# TMEM59 (Transmembrane protein 59) in Bos taurus

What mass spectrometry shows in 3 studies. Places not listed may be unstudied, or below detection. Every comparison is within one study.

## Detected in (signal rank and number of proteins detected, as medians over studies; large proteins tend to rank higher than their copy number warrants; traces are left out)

anterior pituitary | no. 2400 of 3800 (1 study)

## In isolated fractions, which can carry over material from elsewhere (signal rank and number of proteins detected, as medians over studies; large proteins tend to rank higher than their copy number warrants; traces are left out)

milk, extracellular vesicles | no. 93 of 500 (1 study)
seminal plasma, extracellular vesicles | no. 390 of 1800 (1 study)

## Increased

anterior pituitary gland of 21-week-old Angus heifer calves; high plane of nutrition vs moderate plane of nutrition: 2.1× (n=12)